**Mrps24 – Mitochondrial ribosomal protein S24 in Rattus norvegicus**

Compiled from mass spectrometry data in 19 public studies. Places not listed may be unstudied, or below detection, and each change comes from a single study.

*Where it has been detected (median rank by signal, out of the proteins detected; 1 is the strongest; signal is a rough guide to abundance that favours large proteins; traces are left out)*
  atrial cardiomyocytes [#1100 of 4400 (1 study)]
  skeletal muscle [#1300 of 3400 (1 study)]
  kidney tubules [#2100 of 5900 (1 study)]
  R28 cells [#1900 of 4200 (1 study)]
  left ventricle [#2300 of 5400 (1 study)]
  testis [#2300 of 5600 (1 study)]
  heart [#2400 of 5400 (4 studies, 1700 to 4000)]
  right ventricle [#2500 of 5300 (1 study)]
  heart left ventricle [#2000 of 3300 (1 study)]
  INS-1 cells [#2600 of 5000 (1 study)]
  glomerulus [#3100 of 6200 (1 study)]
  kidney [#3400 of 7300 (3 studies, 1800 to 4200)]
  left atrium [#3100 of 5600 (1 study)]
  right atrium [#3200 of 5700 (1 study)]
  NR8383 cells [#3500 of 6000 (1 study)]
  cardiomyocytes [#3600 of 5500 (1 study)]
  cultured neuronal cells [#4100 of 6300 (1 study)]
  spinal cord [#4800 of 7100 (1 study)]
  primitive heart tube [#4800 of 7100 (1 study)]
  heart primordium [#4900 of 7200 (1 study)]
  hippocampus [#5400 of 8500 (2 studies, 5300 to 5500)]

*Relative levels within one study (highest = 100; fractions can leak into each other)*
  skeletal muscle 100, kidney 72, testis 48

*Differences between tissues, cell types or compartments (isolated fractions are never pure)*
  heart tissue of rats | left atrium vs left ventricle | 2.2× lower (n=3)